## mdh – Malate dehydrogenase in Vibrio cholerae [Q9KUT3]

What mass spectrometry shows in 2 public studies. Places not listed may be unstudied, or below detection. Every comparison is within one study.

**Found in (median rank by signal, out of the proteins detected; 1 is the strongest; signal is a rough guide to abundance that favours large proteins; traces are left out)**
  cultured cells [rank 73 of 2200 (1 study)]

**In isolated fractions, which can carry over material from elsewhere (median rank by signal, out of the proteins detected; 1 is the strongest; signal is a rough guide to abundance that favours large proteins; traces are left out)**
  cultured cells, membranes [rank 170 of 1700 (1 study)]

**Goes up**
  Vibrio cholerae cells | rpoN knockout vs wild type | 1.5-fold (n=4)